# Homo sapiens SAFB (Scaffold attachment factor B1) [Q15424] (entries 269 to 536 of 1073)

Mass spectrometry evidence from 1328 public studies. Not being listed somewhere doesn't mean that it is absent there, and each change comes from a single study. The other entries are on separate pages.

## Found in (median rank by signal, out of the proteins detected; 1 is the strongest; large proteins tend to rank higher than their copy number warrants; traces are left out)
  HaCaT cells (Homo sapiens with Human alphaherpesvirus 1): no. 820 of 5800 (1 study)
  LS174T cells: no. 740 of 4700 (2 studies, 600 to 890)
  HFFF2 cells (Homo sapiens with Human betaherpesvirus 5): no. 900 of 6800 (1 study)
  EBC-1 cells: no. 770 of 5000 (2 studies, 540 to 1000)
  293T cells: no. 800 of 5400 (2 studies, 480 to 1100)
  iPS cells: no. 640 of 3400 (5 studies, 420 to 1200)
  AGS cells: no. 800 of 5300 (3 studies, 780 to 930)
  MDA-MB-231 cells: no. 720 of 4300 (38 studies, middle half 500 to 960)
  H441 cells: no. 960 of 7600 (3 studies, 300 to 1700)
  U1 cells (Homo sapiens with Human immunodeficiency virus 1): no. 880 of 6400 (1 study)
  PLB-985 cells: no. 850 of 5900 (1 study)
  NCI-H23 cells: no. 810 of 5400 (2 studies, 670 to 950)
  SK-MEL-28 cells: no. 920 of 7000 (2 studies, 820 to 1000)
  HepG2 cells: no. 860 of 6000 (20 studies, middle half 690 to 1400)
  MO3.13 cells: no. 470 of 1800 (4 studies, 370 to 1200)
  intermediate monocytes: no. 710 of 4100 (1 study)
  ME-1 cells: no. 840 of 5800 (1 study)
  MEG-01 cells: no. 950 of 7300 (2 studies, 830 to 1100)
  NCI-H292 cells: no. 860 of 6000 (1 study)
  skeletal muscle organoids: no. 340 of 920 (1 study)
  HFE cells: no. 460 of 1700 (1 study)
  lymph node perfusate: no. 430 of 1500 (1 study)
  Mono-Mac-6 cells: no. 870 of 6000 (1 study)
  HK-2 cells: no. 760 of 4600 (2 studies, 290 to 1200)
  cortical organoids: no. 780 of 4900 (4 studies, 310 to 1800)
  OMM2.5 cells: no. 650 of 3400 (1 study)
  CD34+ hematopoietic stem/progenitor cells: no. 940 of 7000 (1 study)
  SUM159PT cells: no. 840 of 5600 (6 studies, 200 to 1400)
  KG-1 cells: no. 880 of 6000 (1 study)
  GAMG cells: no. 950 of 7000 (2 studies, 630 to 1300)
  ES-2 cells: no. 790 of 4800 (1 study)
  fibroblasts (Homo sapiens with Human betaherpesvirus 5): no. 940 of 6900 (1 study)
  stem cell-derived islets: no. 780 of 4700 (1 study)
  SCC-25 cells: no. 650 of 3300 (1 study)
  bronchial epithelial cells (Homo sapiens with Severe acute respiratory syndrome-related coronavirus): no. 840 of 5400 (1 study)
  lymphoblastoid cells: no. 690 of 3600 (2 studies, 640 to 740)
  Jurkat cells: no. 860 of 5600 (19 studies, middle half 530 to 1000)
  pancreatic cancer cells: no. 900 of 6300 (3 studies, 870 to 2100)
  cervical squamous cell carcinoma cells: no. 910 of 6300 (1 study)
  NCI-H1975 cells: no. 850 of 5500 (2 studies, 590 to 1100)
  AML cells: no. 880 of 5800 (4 studies, 410 to 1500)
  JHOC-5 cells: no. 960 of 6900 (2 studies, 860 to 1100)
  mammary xenograft tumor (Homo sapiens with Mus musculus): no. 1000 of 8100 (1 study)
  HFFF-TERT fibroblasts (Homo sapiens with Human betaherpesvirus 5): no. 970 of 7000 (2 studies, 600 to 1300)
  iPSC-derived microglia: no. 950 of 6700 (2 studies, 530 to 1400)
  lung adenocarcinoma cells: no. 980 of 7100 (2 studies, 330 to 1600)
  SK-N-BE(2)-C cells: no. 800 of 4700 (1 study)
  A549 cells (Homo sapiens with Severe acute respiratory syndrome coronavirus 2): no. 750 of 4100 (4 studies, 510 to 1100)
  KURAMOCHI cells: no. 840 of 5100 (1 study)
  iPSC-derived neurons: no. 970 of 6800 (6 studies, 360 to 3900)
  LPS141 cells: no. 960 of 6600 (1 study)
  HaCaT cells: no. 590 of 2500 (9 studies, middle half 490 to 850)
  valve interstitial cells: no. 1000 of 7600 (1 study)
  oral squamous cell carcinoma tissue: no. 490 of 1700 (1 study)
  Huh7 cells (Homo sapiens with SARS coronavirus): no. 950 of 6500 (1 study)
  telencephalic organoids: no. 910 of 5900 (1 study)
  A-498 cells: no. 870 of 5300 (2 studies, 560 to 1200)
  WPMY-1 cells: no. 660 of 3100 (1 study)
  pancreatic stroma: no. 530 of 2000 (1 study)
  MDA-MB-231-LM2 cells: no. 890 of 5600 (1 study)
  pancreas: no. 940 of 6200 (3 studies, 920 to 2400)
  MDA-MB-435 cells: no. 540 of 2000 (1 study)
  placental villi: no. 680 of 3200 (1 study)
  MUTZ-3 cells: no. 780 of 4200 (1 study)
  Hep3B2.1-7 cells: no. 980 of 6600 (1 study)
  SK-BR-3 cells: no. 900 of 5600 (3 studies, 330 to 1200)
  NT2 cells: no. 950 of 6100 (2 studies, 250 to 1600)
  enteroids: no. 960 of 6300 (1 study)
  OE19 cells: no. 690 of 3200 (1 study)
  pancreatic islets: no. 830 of 4700 (3 studies, 710 to 1500)
  DU145 cells: no. 960 of 6200 (2 studies, 900 to 1000)
  SET-2 cells: no. 940 of 5900 (1 study)
  MKN cells: no. 580 of 2200 (1 study)
  SK-MEL-147 cells: no. 1100 of 8000 (1 study)
  kidney tubulointerstitium: no. 1000 of 6800 (1 study)
  ovarian tumor: no. 1100 of 7300 (3 studies, 840 to 1300)
  C3A cells: no. 730 of 3400 (1 study)
  HPNE cells: no. 870 of 4900 (1 study)
  LNCaP cells: no. 870 of 5000 (8 studies, middle half 600 to 950)
  CD4+CCR6+ T cells: no. 880 of 5000 (1 study)
  Kasumi-1 cells: no. 830 of 4500 (3 studies, 380 to 1300)
  U2OS cells: no. 870 of 5000 (19 studies, middle half 670 to 1200)
  brainstem organoids: no. 680 of 3000 (1 study)
  THP-1 cells: no. 830 of 4400 (19 studies, middle half 500 to 1000)
  WM-266-4 cells: no. 620 of 2500 (1 study)
  HFFF-TERT fibroblasts: no. 1000 of 6900 (2 studies, 990 to 1100)
  cancer cell lines: no. 1000 of 6900 (2 studies, 400 to 1700)
  DAOY cells: no. 970 of 5900 (2 studies, 680 to 1300)
  BT12 cells: no. 610 of 2400 (1 study)
  BT-549 cells: no. 970 of 5900 (4 studies, 450 to 1300)
  OE33 cells: no. 860 of 4600 (2 studies, 490 to 1200)
  NCI-H2030 cells: no. 950 of 5600 (2 studies, 670 to 1200)
  medial ganglionic eminence: no. 350 of 760 (1 study)
  HGEK-16 gingival keratinocytes: no. 710 of 3100 (1 study)
  bronchial epithelial cells (Homo sapiens with Severe acute respiratory syndrome coronavirus 2): no. 940 of 5400 (1 study)
  breast tumor: no. 800 of 3900 (6 studies, 320 to 1600)
  OV81.2 cells: no. 1100 of 7200 (1 study)
  HMy2.C1R cells: no. 1100 of 7700 (1 study)
  HEL cells: no. 950 of 5500 (1 study)
  HFFF-TERT fibroblasts (Homo sapiens with Vaccinia virus): no. 1100 of 6900 (2 studies, 1000 to 1100)
  placental villi (Homo sapiens with Zika virus): no. 740 of 3200 (1 study)
  T24 cells: no. 1000 of 6100 (2 studies, 350 to 1700)
  pericytes: no. 1000 of 6500 (1 study)
  2102Ep cells: no. 740 of 3200 (1 study)
  H1299 cells: no. 1100 of 7300 (3 studies, 580 to 4200)
  SK-MEL-2 cells: no. 1100 of 6600 (1 study)
  dental pulp stem cells: no. 860 of 4400 (1 study)
  MDA-MB-468 cells: no. 980 of 5600 (5 studies, 450 to 1400)
  NCI-H838 cells: no. 730 of 3100 (1 study)
  A375R cells: no. 990 of 5600 (1 study)
  Panc-1 cells: no. 960 of 5300 (9 studies, middle half 760 to 1300)
  melanoma tumor: no. 690 of 2700 (1 study)
  SUIT-2 cells: no. 640 of 2300 (2 studies, 560 to 720)
  brain endothelial cells: no. 1200 of 8500 (1 study)
  U-87 MG cells: no. 970 of 5200 (4 studies, 390 to 2100)
  HCT-15 cells: no. 1000 of 5900 (2 studies, 140 to 1900)
  BLM cells: no. 1200 of 7700 (1 study)
  mesangial cells: no. 1100 of 6800 (1 study)
  OCI-AML3 cells: no. 890 of 4300 (3 studies, 590 to 2600)
  SeAx cells: no. 800 of 3500 (1 study)
  H1975 cells: no. 740 of 3000 (1 study)
  glioblastoma cells: no. 960 of 5000 (6 studies, 520 to 2300)
  N/TERT keratinocytes: no. 930 of 4700 (1 study)
  NIH:OVCAR-3 cells: no. 960 of 4900 (1 study)
  EGI-1 cells: no. 1000 of 5800 (1 study)
  embryo: no. 470 of 1200 (1 study)
  tonsil: no. 970 of 5000 (1 study)
  RPTEC/TERT1 cells: no. 790 of 3300 (2 studies, 650 to 930)
  epidermis: no. 680 of 2400 (2 studies, 370 to 990)
  A375 cells: no. 1100 of 6000 (13 studies, middle half 890 to 1300)
  OVSAHO cells: no. 970 of 5000 (1 study)
  OKF6/TERT1 cells: no. 890 of 4100 (1 study)
  ovarian carcinoma: no. 920 of 4400 (1 study)
  glioblastoma tumor: no. 780 of 3100 (1 study)
  SW480 and SW620 cells: no. 840 of 3700 (1 study)
  PNT1A cells: no. 1000 of 5300 (1 study)
  aortic endothelial cells: no. 1300 of 8600 (1 study)
  143B cells: no. 940 of 4500 (1 study)
  KM12SM cells: no. 1100 of 6700 (1 study)
  U251 cells: no. 1000 of 5400 (3 studies, 600 to 1300)
  MM6 cells: no. 1100 of 5900 (1 study)
  MOLM-13 cells: no. 1100 of 5800 (3 studies, 860 to 1500)
  T47D cells: no. 1000 of 5200 (6 studies, 420 to 1300)
  memory T cells: no. 1100 of 5500 (1 study)
  keratinocytes: no. 920 of 4200 (4 studies, 670 to 1800)
  triple-negative breast cancer cells: no. 680 of 2300 (1 study)
  meibomian gland carcinoma cells: no. 870 of 3800 (1 study)
  induced regulatory T cells: no. 840 of 3500 (1 study)
  HMC3 cells: no. 1300 of 8100 (2 studies, 550 to 2000)
  dermal lymphatic endothelial cells: no. 970 of 4600 (1 study)
  endometrial organoids: no. 460 of 1100 (1 study)
  CD8+ T cell clones: no. 760 of 2800 (1 study)
  lung endothelial cells: no. 1300 of 8500 (1 study)
  trophoblast stem cells: no. 1000 of 5200 (2 studies, 530 to 1500)
  air-liquid interface bronchial epithelial cultures (Homo sapiens with Rhinovirus C): no. 630 of 1900 (1 study)
  cerebellar cortex: no. 400 of 790 (1 study)
  MCF-7 cells: no. 980 of 4600 (30 studies, middle half 600 to 1200)
  patient-derived glioblastoma cells: no. 920 of 4100 (1 study)
  Ishikawa cells: no. 1100 of 5400 (2 studies, 610 to 1500)
  ML-2 cells: no. 1100 of 5800 (1 study)
  naive T cells: no. 1100 of 5400 (1 study)
  kidney endothelial cells: no. 1300 of 8500 (1 study)
  CuFi-5 cells: no. 890 of 3700 (1 study)
  lateral ganglionic eminence: no. 410 of 770 (1 study)
  glioma stem cells: no. 1200 of 7000 (3 studies, 980 to 1300)
  HPAF-II cells: no. 770 of 2700 (3 studies, 700 to 830)
  striatum: no. 430 of 840 (1 study)
  UM-UC-3 cells: no. 960 of 4100 (2 studies, 530 to 1400)
  naive B cells: no. 860 of 3300 (2 studies, 530 to 1200)
  osteoblasts: no. 1300 of 7100 (1 study)
  HUVEC-CS cells: no. 1200 of 5900 (1 study)
  outer foreskin: no. 370 of 600 (1 study)
  HGEK-16 gingival keratinocytes (Homo sapiens with Aggregatibacter aphrophilus with Aggregatibacter actinomycetemcomitans): no. 870 of 3300 (1 study)
  bronchial epithelial cells: no. 1000 of 4600 (2 studies, 910 to 1100)
  Capan-2 cells: no. 740 of 2400 (3 studies, 700 to 960)
  SK-MEL-239 cells: no. 1000 of 4700 (1 study)
  KYSE-270 cells: no. 1400 of 8300 (1 study)
  iPSC-derived dopaminergic neurons: no. 1400 of 8800 (1 study)
  THP-1 cells (Homo sapiens with Semliki Forest virus): no. 1100 of 4900 (1 study)
  adipose-derived stem cells: no. 850 of 3100 (1 study)
  low-density neutrophils: no. 870 of 3200 (1 study)
  Caco-2 cells: no. 1100 of 5200 (5 studies, 570 to 3400)
  dentate gyrus: no. 1100 of 4900 (1 study)
  iPSC-derived cardiomyocytes: no. 1000 of 4600 (8 studies, middle half 600 to 1100)
  brain microvascular endothelial cells: no. 1100 of 4900 (5 studies, 980 to 3000)
  A431 cells: no. 1200 of 6200 (4 studies, 680 to 2300)
  activated CD4+ T cells: no. 910 of 3400 (1 study)
  A549 cells (Homo sapiens with Influenza A virus): no. 1300 of 7100 (4 studies, 230 to 1700)
  HPDE cells: no. 780 of 2500 (1 study)
  bone marrow: no. 960 of 3800 (2 studies, 900 to 1000)
  liver endothelial cells: no. 1400 of 8400 (1 study)
  Huh7 cells (Homo sapiens with Dengue virus): no. 660 of 1800 (1 study)
  astrocytes: no. 980 of 4000 (3 studies, 960 to 1200)
  DLD-1 cells: no. 960 of 3800 (9 studies, middle half 690 to 1200)
  SW1463 cells: no. 1400 of 8600 (1 study)
  prefrontal cortex: no. 1400 of 8500 (1 study)
  AsPC-1 cells: no. 990 of 4000 (3 studies, 880 to 2000)
  786-O cells: no. 730 of 2200 (1 study)
  THP-1 macrophages: no. 990 of 4000 (10 studies, middle half 590 to 1400)
  HL-60 cells: no. 1100 of 4600 (6 studies, 590 to 3500)
  AML blasts: no. 1200 of 5800 (2 studies, 480 to 1900)
  Calu-3 cells: no. 1400 of 7400 (2 studies, 550 to 2200)
  inner foreskin: no. 380 of 580 (1 study)
  Huh7 xenograft tumor (Homo sapiens with Mus musculus): no. 1000 of 4400 (1 study)
  MelJuSo cells: no. 1100 of 5000 (2 studies, 1000 to 1200)
  HT-1080 cells: no. 1100 of 5000 (5 studies, 360 to 1600)
  CD8+ T cells: no. 810 of 2600 (3 studies, 470 to 1200)
  glioblastoma stem cells: no. 860 of 2900 (2 studies, 380 to 1300)
  ChiPS4 cells: no. 990 of 3900 (1 study)
  SW48 cells: no. 940 of 3400 (1 study)
  HGEK-16 gingival keratinocytes (Homo sapiens with Aggregatibacter aphrophilus): no. 930 of 3300 (1 study)
  MKL-1 cells (Homo sapiens with Merkel cell polyomavirus): no. 1000 of 3900 (1 study)
  RPE1 cells: no. 900 of 3000 (5 studies, 580 to 1200)
  limbal epithelial stem cells: no. 1000 of 4100 (1 study)
  exocrine pancreas: no. 1200 of 5800 (2 studies, 1100 to 1400)
  epidermal keratinocytes: no. 950 of 3400 (2 studies, 470 to 1400)
  HFFF2 cells: no. 1300 of 6700 (1 study)
  Huh7 cells (Homo sapiens with Poliovirus): no. 700 of 1800 (1 study)
  A1847 cells: no. 1100 of 4400 (1 study)
  aortic smooth muscle cells: no. 1200 of 5300 (1 study)
  JSQ-3 cells: no. 940 of 3300 (1 study)
  differentiated SH-SY5Y cells: no. 600 of 1300 (1 study)
  HFF-1 cells (Homo sapiens with Human betaherpesvirus 5): no. 1200 of 5100 (1 study)
  SiHa cells: no. 630 of 1400 (1 study)
  A549-ACE2 cells (Homo sapiens with Severe acute respiratory syndrome-related coronavirus): no. 1300 of 5700 (1 study)
  placenta: no. 670 of 1600 (1 study)
  skin-derived mast cells: no. 1100 of 4100 (1 study)
  SQ20B cells: no. 960 of 3200 (1 study)
  hTERT RPE-1 cells: no. 1400 of 7100 (3 studies, 1100 to 1500)
  coronary artery endothelial cells: no. 1200 of 4700 (3 studies, 660 to 1500)
  1321N1 cells: no. 1800 of 11000 (1 study)
  HepAD38 cells: no. 1100 of 4400 (1 study)
  HPAC cells: no. 840 of 2400 (3 studies, 840 to 870)
  LN-229 cells: no. 920 of 2900 (1 study)
  MV4-11 cells: no. 1400 of 6300 (6 studies, 600 to 4000)
  bone marrow stromal stem cells: no. 1100 of 3700 (1 study)
  intestine: no. 850 of 2400 (2 studies, 360 to 1300)
  BEAS-2B cells: no. 1300 of 5100 (2 studies, 1200 to 1300)
  teratoma: no. 1000 of 3400 (1 study)
  pancreatic cancer cell lines: no. 1000 of 3500 (1 study)
  BT-474 cells: no. 1300 of 5800 (4 studies, 1100 to 1800)
  Caki-2 cells: no. 1000 of 3300 (1 study)
  Huh1 cells: no. 1400 of 5900 (2 studies, 1100 to 1600)
  MCF10A cells: no. 1200 of 4500 (10 studies, middle half 1100 to 1300)
  mobilized peripheral blood CD34+ cells: no. 1600 of 8300 (1 study)
  circulating osteoprogenitor cells: no. 940 of 2900 (1 study)
  jejunal enteroids: no. 1500 of 6700 (1 study)
  cultured adipocytes: no. 1400 of 6000 (1 study)
  pancreatic duct-like organoids: no. 1300 of 5200 (2 studies, 560 to 2000)
  SiHa cells (Homo sapiens with Human papillomavirus type 16): no. 1100 of 3900 (1 study)
  SNU-423 cells: no. 1500 of 6600 (1 study)
  PL45 cells: no. 890 of 2500 (1 study)
  melanoma: no. 1500 of 7300 (3 studies, 690 to 2900)
  liver spheroids: no. 1400 of 5900 (1 study)
  CaOV3 cells: no. 1300 of 5000 (1 study)
  T cells: no. 1000 of 3300 (6 studies, 540 to 1400)
  esophagus: no. 1200 of 4600 (4 studies, 1100 to 1500)
  blood outgrowth endothelial cells: no. 1700 of 8300 (1 study)
  liver metastasis: no. 1500 of 7000 (1 study)
  Huh7 cells (Homo sapiens with Zika virus): no. 770 of 1800 (1 study)
  TT cells: no. 1600 of 8100 (1 study)
  cerebellar white matter: no. 540 of 890 (1 study)
  ECRF24 cells: no. 1000 of 3300 (1 study)
  HUVEC: no. 1400 of 6300 (6 studies, 700 to 2800)
  fibroblasts (Homo sapiens with Murine respirovirus): no. 1600 of 7300 (1 study)
  cardiac endothelial cells: no. 1700 of 8400 (1 study)
  H1944 cells: no. 950 of 2700 (1 study)
  liver sinusoidal endothelial cells: no. 1500 of 6800 (1 study)